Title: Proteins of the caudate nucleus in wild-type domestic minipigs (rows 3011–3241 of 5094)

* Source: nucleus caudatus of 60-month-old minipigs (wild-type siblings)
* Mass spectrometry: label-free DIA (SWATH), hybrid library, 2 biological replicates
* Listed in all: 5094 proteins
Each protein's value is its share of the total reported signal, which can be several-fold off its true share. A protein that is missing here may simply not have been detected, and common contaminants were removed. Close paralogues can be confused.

Coiled-coil domain containing 124 (CCDC124): 16 ppm; Complement C1s subcomponent (Q69DK8): 16 ppm; Tubulin--tyrosine ligase (TTL): 16 ppm; Voltage-dependent P/Q-type calcium channel subunit alpha (CACNA1A): 16 ppm; PTPRF interacting protein alpha 4 (PPFIA4): 16 ppm; RalA-binding protein 1 (RALBP1): 16 ppm; G-rich sequence factor 1 (GRSF1): 16 ppm; FACT complex subunit SSRP1 (SSRP1): 16 ppm; Dynein axonemal light chain 1 (DNAL1): 16 ppm; MAP/microtubule affinity-regulating kinase 4 (MARK4): 16 ppm; Phosphatidylinositol 3,4,5-trisphosphate 3-phosphatase and dual-specificity protein phosphatase PTEN (PTEN): 16 ppm; TBC domain-containing protein kinase-like protein (TBCK): 15 ppm; Transmembrane emp24 domain-containing protein 9 (TMED9): 15 ppm; Transmembrane protein 177 (TMEM177): 15 ppm; Serine/arginine repetitive matrix 2 (SRRM2): 15 ppm; Chitinase domain-containing protein 1 (CHID1): 15 ppm; Glutathione S-transferase kappa (GSTK1): 15 ppm; AFG1-like ATPase (AFG1L): 15 ppm; Nuclear pore complex protein Nup93 (NUP93): 15 ppm; Rab11 family-interacting protein 2 (RAB11FIP2): 15 ppm; Selenoprotein I (SELENOI): 15 ppm; Phosphatidylinositol 3-kinase regulatory subunit alpha isoform 2 (PIK3R1): 15 ppm; Large ribosomal subunit protein uL5 (RPL11): 15 ppm; Hemopexin (HPX): 15 ppm; Solute carrier family 39 member 10 (SLC39A10): 15 ppm; CLPTM1 regulator of GABA type A receptor forward trafficking (CLPTM1): 15 ppm; Myotubularin-related protein 6 (MTMR6): 15 ppm; TSC22 domain family protein 1 (TSC22D1): 15 ppm; Ubiquitin-like protein 4A (SLC10A3): 15 ppm; LDL receptor related protein 1 (A0A4X1W843): 15 ppm.
Renalase isoform 1 (RNLS): 15 ppm; Parvin alpha (PARVA): 15 ppm; Thiosulfate sulfurtransferase like domain containing 1 (TSTD1): 15 ppm; SAP domain-containing ribonucleoprotein (SARNP): 15 ppm; Protein phosphatase 1 regulatory subunit 1A (PPP1R1A): 15 ppm; CD99 antigen (A0A8W4FHP1): 15 ppm; NADH-ubiquinone oxidoreductase chain 2 (MT-ND2): 15 ppm; Pleckstrin homology domain containing A5 (PLEKHA5): 15 ppm; RNA-binding protein FXR1 (FXR1): 15 ppm; Protein O-linked-mannose beta-1,4-N-acetylglucosaminyltransferase 2 (POMGNT2): 15 ppm; Constitutive coactivator of peroxisome proliferator-activated receptor gamma (FAM120B): 15 ppm; A0A5G2QTJ8: 15 ppm; Peroxisomal biogenesis factor 19 (PEX19): 15 ppm; TAR DNA-binding protein 43 (TARDBP): 15 ppm; Nebulette (NEBL): 15 ppm; Collagen type IV alpha 5 chain (COL4A5): 15 ppm; Phosphatidylinositol 3,4,5-trisphosphate-dependent Rac exchanger 1 protein (PREX1): 15 ppm; E3 ubiquitin-protein ligase ARIH1 (ARIH1): 15 ppm; Serine incorporator 3 (SERINC3): 15 ppm; TGF-beta-activated kinase 1 and MAP3K7-binding protein 1 (TAB1): 15 ppm; Secretogranin-3 (SCG3): 15 ppm; Fructose-2,6-bisphosphatase TIGAR (TIGAR): 15 ppm; Transporter (SLC6A6): 15 ppm; Glia-derived nexin (SERPINE2): 15 ppm; Vacuolar protein-sorting-associated protein 25 (VPS25): 15 ppm; Adhesion G protein-coupled receptor B2 (ADGRB2): 15 ppm; Rab11 family-interacting protein 5 (RAB11FIP5): 15 ppm; Solute carrier family 22 member 17 (SLC22A17): 15 ppm; BLOC-1-related complex subunit 5 (BORCS5): 15 ppm; Regulator of microtubule dynamics protein 1 (RMDN1): 15 ppm.
NmrA-like family domain-containing protein 1 (NMRAL1): 15 ppm; E3 ubiquitin-protein ligase (MGRN1): 15 ppm; Translation initiation factor eIF2B subunit epsilon (EIF2B5): 15 ppm; Retinal rod rhodopsin-sensitive cGMP 3',5'-cyclic phosphodiesterase subunit delta (PDE6D): 15 ppm; Glycerophosphodiester phosphodiesterase 1 (GDE1): 15 ppm; Alanine--tRNA ligase (AARS2): 15 ppm; P2X purinoceptor (P2RX7): 15 ppm; Cytosolic arginine sensor for mTORC1 subunit 2 (CASTOR2): 15 ppm; Transcription factor p65 (RELA): 15 ppm; F-box and leucine rich repeat protein 18 (FBXL18): 15 ppm; Dihydrofolate reductase (DHFR): 15 ppm; Ras-related protein Rab-32 (RAB32): 15 ppm; Eukaryotic translation initiation factor 3 subunit M (EIF3M): 15 ppm; Hydroxysteroid 17-beta dehydrogenase 6 (HSD17B6): 15 ppm; TBC1 domain family member 4 (TBC1D4): 15 ppm; Guanidinoacetate N-methyltransferase (GAMT): 15 ppm; Alpha-2-macroglobulin (A2M): 15 ppm; NLR family member X1 (NLRX1): 15 ppm; RAB7A interacting MON1-CCZ1 complex subunit 1 (RIMOC1): 15 ppm; Proteasome 20S subunit beta 6 (PSMB6): 15 ppm; Serine/threonine-protein kinase MRCK alpha (CDC42BPA): 15 ppm; 85/88 kDa calcium-independent phospholipase A2 (PLA2G6): 15 ppm; HNRNPH1 (A0A8W4FGT8): 15 ppm; Peptidyl-tRNA hydrolase 2, mitochondrial (PTRH2): 15 ppm; Rho GTPase activating protein 23 (ARHGAP23): 15 ppm; Transporter (SLC6A9): 15 ppm; AP complex subunit sigma (AP1S1): 15 ppm; ELMO domain containing 1 (ELMOD1): 15 ppm; Polymerase delta-interacting protein 2 (POLDIP2): 15 ppm; Potassium voltage-gated channel subfamily A member 4 (KCNA4): 15 ppm.
Translocation protein SEC62 (SEC62): 14 ppm; Translocase of inner mitochondrial membrane 29 (TIMM29): 14 ppm; Histone-arginine methyltransferase CARM1 (CARM1): 14 ppm; Iron-sulfur cluster assembly enzyme ISCU (ISCU): 14 ppm; Polyadenylate-binding protein 2 (PABPN1): 14 ppm; Solute carrier family 38 member 3 (SLC38A3): 14 ppm; Dehydrogenase/reductase SDR family member 13 (DHRS13): 14 ppm; Phosphatidylglycerophosphatase and protein-tyrosine phosphatase 1 (PTPMT1): 14 ppm; Serine/threonine-protein phosphatase 2A 65 kDa regulatory subunit A beta isoform (PPP2R1B): 14 ppm; Replication protein A subunit (RPA1): 14 ppm; Coiled-coil and C2 domain-containing protein 1B (CC2D1B): 14 ppm; H/ACA ribonucleoprotein complex subunit DKC1 (DKC1): 14 ppm; Ferric chelate reductase 1 like (FRRS1L): 14 ppm; Calcium uptake protein 1, mitochondrial (MICU1): 14 ppm; RUN and FYVE domain-containing protein 1 (RUFY1): 14 ppm; Selenoprotein O (SELENOO): 14 ppm; apyrase (ENTPD3): 14 ppm; BMP/retinoic acid-inducible neural-specific protein 1 (BRINP1): 14 ppm; Transmembrane protein 109 (TMEM109): 14 ppm; Multiple C2 and transmembrane domain-containing protein 1 (MCTP1): 14 ppm; NFU1 iron-sulfur cluster scaffold homolog, mitochondrial (NFU1): 14 ppm; ABC-type oligopeptide transporter ABCB9 (ABCB9): 14 ppm; Transmembrane p24 trafficking protein 4 (TMED4): 14 ppm; Carbonyl reductase (NADPH) (CBR3): 14 ppm; UEV domain-containing protein (A0A5G2QN35): 14 ppm; Novel acetylcholine receptor chaperone (TMEM35A): 14 ppm; Dynein light chain Tctex-type 3 (DYNLT3): 14 ppm; Non-lysosomal glucosylceramidase (GBA2): 14 ppm; 2-aminoethanethiol dioxygenase (ADO): 14 ppm; NADH-ubiquinone oxidoreductase chain 3 (MT-ND3): 14 ppm.
Rho guanine nucleotide exchange factor 9 (ARHGEF9): 14 ppm; Sodium/potassium/calcium exchanger 2 isoform X1 (SLC24A2): 14 ppm; C2 domain-containing protein 5 (C2CD5): 14 ppm; Protein tyrosine phosphatase 4A2 (PTP4A2): 14 ppm; Dickkopf-related protein 3 (DKK3): 14 ppm; Protein phosphatase 6 regulatory subunit 3 (PPP6R3): 14 ppm; Potassium voltage-gated channel subfamily D member 3 (KCND3): 14 ppm; Acyl-CoA-binding domain-containing protein 6 (ACBD6): 14 ppm; Phosducin-like protein 3 (PDCL3): 14 ppm; Iron-sulfur cluster co-chaperone protein HscB (HSCB): 14 ppm; Regulating synaptic membrane exocytosis 3 (RIMS3): 14 ppm; Proline rich transmembrane protein 1 (PRRT1): 14 ppm; Dipeptidyl peptidase 2 (DPP7): 14 ppm; tRNA (cytosine(34)-C(5))-methyltransferase (NSUN2): 14 ppm; Tyrosine--tRNA ligase (YARS2): 14 ppm; PRKCA-binding protein (PICK1): 14 ppm; Serine incorporator 1 (SERINC1): 14 ppm; Large ribosomal subunit protein eL29 (RPL29): 14 ppm; LysM and putative peptidoglycan-binding domain-containing protein 1 (LYSMD1): 14 ppm; Serine/threonine-protein phosphatase 2A 56 kDa regulatory subunit (PPP2R5B): 14 ppm; Translocase of outer mitochondrial membrane 40 like (TOMM40L): 14 ppm; Plexin-C1 (PLXNC1): 14 ppm; Small ubiquitin-related modifier 1 (SUMO1): 14 ppm; Tubulointerstitial nephritis antigen like 1 (TINAGL1): 14 ppm; RALY heteroous nuclear ribonucleoprotein (RALY): 14 ppm; Ubiquitin carboxyl-terminal hydrolase 24 (USP24): 14 ppm; Asparaginyl-tRNA synthetase (NARS2): 14 ppm; Nuclear receptor-binding protein (NRBP1): 14 ppm; Histidine-rich glycoprotein (HRG): 14 ppm; Lysophosphatidylglycerol acyltransferase 1 (LPGAT1): 14 ppm.
Echinoderm microtubule-associated protein-like 4 (EML4): 14 ppm; G protein-coupled receptor class C group 5 member B (GPRC5B): 14 ppm; SH3 and PX domain-containing protein 2A (SH3PXD2A): 14 ppm; ADP-ribosylation factor-like protein 1 (ARL1): 14 ppm; 3-ketodihydrosphingosine reductase (KDSR): 14 ppm; Leucine rich repeat transmembrane neuronal 1 (LRRTM1): 14 ppm; Oxysterol-binding protein (OSBP2): 14 ppm; DDB1- and CUL4-associated factor 7 (DCAF7): 14 ppm; Small ribosomal subunit protein uS12 (RPS23): 14 ppm; Ras GTPase-activating protein-binding protein 1 (G3BP1): 14 ppm; Sorting nexin-17 (SNX17): 14 ppm; Acetyl-coenzyme A synthetase, cytoplasmic (ACSS2): 13 ppm; Ubiquitin-like protein (UBL3): 13 ppm; Dolichyl-diphosphooligosaccharide--protein glycosyltransferase subunit STT3A (STT3A): 13 ppm; Complement C1q like 3 (C1QL3): 13 ppm; Mitochondrial disaggregase (CLPB): 13 ppm; Ubiquilin-4 (UBQLN4): 13 ppm; Zinc finger FYVE-type containing 19 (ZFYVE19): 13 ppm; Neuroendocrine convertase 2 (PCSK2): 13 ppm; Pleckstrin and Sec7 domain containing 2 (PSD2): 13 ppm; 5'-nucleotidase domain-containing protein 1 (NT5DC1): 13 ppm; Cilia-and flagella-associated protein 20 (CFAP20): 13 ppm; Pleckstrin homology domain containing O2 (PLEKHO2): 13 ppm; Sperm antigen with calponin homology and coiled-coil domains 1 (SPECC1): 13 ppm; Lysosome-associated membrane glycoprotein 2 (LAMP2): 13 ppm; Centromere/kinetochore protein zw10 homolog (ZW10): 13 ppm; Peptidyl-prolyl cis-trans isomerase (PPIL3): 13 ppm; Nicalin (NCLN): 13 ppm; Serine hydroxymethyltransferase (SHMT1): 13 ppm; Mitochondrial calcium uptake family member 3 (MICU3): 13 ppm.
Ephrin type-B receptor 1 (EPHB1): 13 ppm; Small ribosomal subunit protein mS26 (MRPS26): 13 ppm; Splicing factor 3a subunit 1 (SF3A1): 13 ppm; Transmembrane 9 superfamily member (TM9SF3): 13 ppm; NFX1-type zinc finger-containing protein 1 (ZNFX1): 13 ppm; Glutathione S-transferase (GSTM3): 13 ppm; LIM domain kinase 1 (LIMK1): 13 ppm; U6 snRNA-associated Sm-like protein LSm6 (LSM6): 13 ppm; Ciliary neurotrophic factor receptor subunit alpha (CNTFR): 13 ppm; Family with sequence similarity 241 member B (FAM241B): 13 ppm; N-acyl-phosphatidylethanolamine-hydrolyzing phospholipase D (NAPEPLD): 13 ppm; Acyl-coenzyme A oxidase (ACOX3): 13 ppm; Kinesin family member 1C (KIF1C): 13 ppm; Heteroous nuclear ribonucleoprotein U like 1 (HNRNPUL1): 13 ppm; High mobility group protein B2 (HMGB2): 13 ppm; Small membrane A-kinase anchor protein (C15H2orf88): 13 ppm; 5-demethoxyubiquinone hydroxylase, mitochondrial (COQ7): 13 ppm; Serpin domain-containing protein (LOC396685): 13 ppm; Beta-2-syntrophin (SNTB2): 13 ppm; Inactive tyrosine-protein kinase 7 (PTK7): 13 ppm; Junctional cadherin 5 associated (JCAD): 13 ppm; E3 ubiquitin-protein ligase MYCBP2 (MYCBP2): 13 ppm; CACN subunit beta associated regulatory protein (CBARP): 13 ppm; SEC61 translocon subunit alpha 2 (SEC61A2): 13 ppm; Integrin alpha FG-GAP repeat containing 1 (ITFG1): 13 ppm; Cell division cycle 5 like (CDC5L): 13 ppm; Protein transport protein sec16 (SEC16A): 13 ppm; VPS39 subunit of HOPS complex (VPS39): 13 ppm; Myotubularin-related protein 12 (MTMR12): 13 ppm; GDP-D-glucose phosphorylase 1 (GDPGP1): 13 ppm.
Adhesion G protein-coupled receptor L3 (ADGRL3): 13 ppm; NPC intracellular cholesterol transporter 2 (NPC2): 13 ppm; ATPase inhibitor, mitochondrial (ATP5IF1): 13 ppm; DBIRD complex subunit ZNF326 (ZNF326): 13 ppm; Myotubularin (MTM1): 13 ppm; Nesprin-1 (A0A5G2QNQ5): 13 ppm; Splicing factor 3B subunit 2 (SF3B2): 13 ppm; Elongator complex protein 2 (ELP2): 13 ppm; Coiled-coil domain-containing protein 127 (CCDC127): 13 ppm; Splicing factor 3a subunit 3 (SF3A3): 13 ppm; Sodium-independent sulfate anion transporter (SLC26A11): 13 ppm; Protein DEK (DEK): 13 ppm; Succinate dehydrogenase [ubiquinone] cytochrome b small subunit, mitochondrial (SDHD): 13 ppm; Ataxin 2 (ATXN2): 13 ppm; GH3 domain containing (GHDC): 13 ppm; Nudix hydrolase 9 (NUDT9): 13 ppm; Serine/threonine-protein kinase A-Raf (ARAF): 13 ppm; Chromosome 7 C6orf136 homolog (C6orf136): 13 ppm; DENN domain containing 10 (DENND10): 13 ppm; Guided entry of tail-anchored proteins factor (CAMLG): 13 ppm; Thioredoxin domain-containing protein 9 (TXNDC9): 13 ppm.